# Arabidopsis thaliana AHASS1, Acetolactate synthase small subunit 1, chloroplastic [Q93YZ7]

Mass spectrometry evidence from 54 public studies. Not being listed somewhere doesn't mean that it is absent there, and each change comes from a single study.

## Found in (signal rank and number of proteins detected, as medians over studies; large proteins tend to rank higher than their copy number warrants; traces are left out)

- embryo — rank 220 of 1900 (1 study)
- shoot — rank 1000 of 4400 (5 studies, 750 to 1700)
- cell suspension culture — rank 1200 of 4800 (1 study)
- seedling — rank 1200 of 4500 (16 studies, middle half 940 to 1400)
- root — rank 1400 of 5700 (6 studies, 580 to 2400)
- mature pollen — rank 1100 of 3700 (1 study)
- whole plant — rank 1300 of 4600 (5 studies, 830 to 2800)
- cultured cells — rank 1300 of 3500 (3 studies, 780 to 1700)
- seedling (Arabidopsis thaliana with Actinacidiphila cocklensis) — rank 1000 of 2400 (1 study)
- rosette — rank 1300 of 3100 (4 studies, 770 to 1800)
- seedling (Arabidopsis thaliana with Actinacidiphila bryophytorum) — rank 1100 of 2400 (1 study)
- leaf — rank 1300 of 3000 (9 studies, middle half 1200 to 1700)
- leaf epidermis (Arabidopsis thaliana with Fusarium graminearum) — rank 1400 of 3600 (1 study)
- leaf epidermis — rank 1500 of 3700 (1 study)
- seed — rank 4100 of 7800 (1 study)

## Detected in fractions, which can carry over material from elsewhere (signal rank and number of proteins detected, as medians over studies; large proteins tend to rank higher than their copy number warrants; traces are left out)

- cultured cells, clathrin-coated vesicles — rank 630 of 3400 (1 study)
- cell suspension culture, soluble fraction — rank 1300 of 6000 (1 study)
- inflorescence, nuclei-enriched extract — rank 930 of 3200 (1 study)

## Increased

- 10 mM KNO3 vs 1 mM KNO3, in Col-0 wild type [roots of 11-day-old Arabidopsis thaliana seedlings]: 1.7x (n=4)
- imbibed (48 h) vs after-ripened seeds, monosomal fraction [seeds of Arabidopsis thaliana accession Col-0]: 6.2x (n=3)
- imbibed (48 h) vs freshly harvested seeds, polysomal fraction [seeds of Arabidopsis thaliana accession Col-0]: 11x (n=3)
- clpc1 mutant vs wild type [seedlings of Arabidopsis thaliana Col-0]: 2.6x (n=3)
- gun1-101 clpc1 double mutant (20 days) vs wild type (11 days) [seedlings of Arabidopsis thaliana Col-0]: 2.7x (n=3)
- 96 h white light vs 0 h (etiolated) [whole seedlings of Arabidopsis thaliana Col-0 grown 3 days in the dark]: 1.5x (n=3)
- var1-1 mutant vs wild type, under cold stress at 12 °C [whole Arabidopsis thaliana plants]: 1.6x (n=3)

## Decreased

- Cvi-0 vs Col-0, imbibed seeds, monosomal fraction [seeds of Arabidopsis thaliana accession Cvi-0 vs seeds of Arabidopsis thaliana accession Col-0]: 5.1x (n=3)
- Cvi-0 vs Col-0, imbibed seeds, polysomal fraction [seeds of Arabidopsis thaliana accession Cvi-0 vs seeds of Arabidopsis thaliana accession Col-0]: 4.8x (n=3)
- 150 mM NaCl for 2 days vs untreated, in Col-0 [seedlings of Arabidopsis thaliana Col-0]: 1.7x (n=3)
- snap33-1 mutant vs wild type [12-day-old Arabidopsis thaliana seedlings]: 3x (n=3)
- lincomycin vs untreated, in Col-0 [6-day-old Arabidopsis thaliana Col-0 seedlings]: 1.7x (n=3)
- carbon starvation vs control with carbon [Arabidopsis thaliana Col-0 plants]: 7.1x (n=4)
- nitrogen starvation vs control with nitrogen [Arabidopsis thaliana Col-0 plants]: 7.5x (n=4)
- carbon starvation vs control with carbon, in atg5 knockout [Arabidopsis thaliana plants]: 4.1x (n=4)
- nitrogen starvation vs control with nitrogen, in atg5 knockout [Arabidopsis thaliana plants]: 9.5x (n=4); this study has 4 more such comparisons

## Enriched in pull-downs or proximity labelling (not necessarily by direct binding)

- AP-3β-GFP pull-down vs GFP alone [anti-GFP pull-downs from 7-day-old Arabidopsis thaliana seedlings expressing AP-3β-GFP vs anti-GFP pull-downs from 7-day-old Arabidopsis thaliana seedlings expressing GFP]: quantified only in AP-3β-GFP (n=2)
- 3HA-mCherry-FD pull-down vs control pull-down [anti-HA pull-downs of nuclear extracts from Arabidopsis thaliana seedlings]: 7.1x (n=3)